Small molecules in Midnight Moon aged goat cheese

Midnight Moon is a firm, aged cheese made from goat milk. It was extracted with ethanol and analysed by reversed-phase liquid chromatography and tandem mass spectrometry in positive ion mode. Compounds were named by matching fragment spectra to reference libraries, so only a small part of the cheese's chemistry is captured.

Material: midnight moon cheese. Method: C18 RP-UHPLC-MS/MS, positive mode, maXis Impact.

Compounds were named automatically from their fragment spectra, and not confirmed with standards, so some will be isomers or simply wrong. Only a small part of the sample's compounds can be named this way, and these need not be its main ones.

Histidine; Phe-C10:0; Tetrahydroharman-3-carboxylic acid; Tyrosyl-proline; Val-Pro-Pro.

Val-Pro-Pro and tyrosyl-proline are short proline-containing peptides of the kind released from caseins during ripening. Tetrahydroharman-3-carboxylic acid is a tetrahydro-beta-carboline that forms from tryptophan and acetaldehyde in fermented foods. Phe-C10:0 pairs phenylalanine with a ten-carbon fatty acid, and capric acid is plentiful in goat milk fat.